Title: Staphylococcus aureus mcsA (Protein-arginine kinase activator protein) [Q2G0P7]

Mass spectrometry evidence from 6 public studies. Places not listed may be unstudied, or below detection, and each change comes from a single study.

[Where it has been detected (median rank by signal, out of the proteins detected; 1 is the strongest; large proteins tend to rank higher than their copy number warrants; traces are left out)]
  cultured cells: no. 920 of 1500 (5 studies, 500 to 1000)

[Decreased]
  Staphylococcus aureus cultures exposed to acidic DMEM; stp deletion vs wild type: 2.2× (n=4)
  Staphylococcus aureus cultures exposed to acidic DMEM; pknB deletion vs wild type: 1.7× (n=4)
  Staphylococcus aureus USA300 JE2 strains grown in Mueller-Hinton broth; monensin-resistant mutant 3 vs susceptible parent strain: 1.4× (n=2)

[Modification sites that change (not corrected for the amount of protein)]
  T93 phosphorylation (Q2G0P7): Staphylococcus aureus NCTC 8325 cells; acidic pH 5.5 vs pH 7.4, wild type: 24× higher (n=4)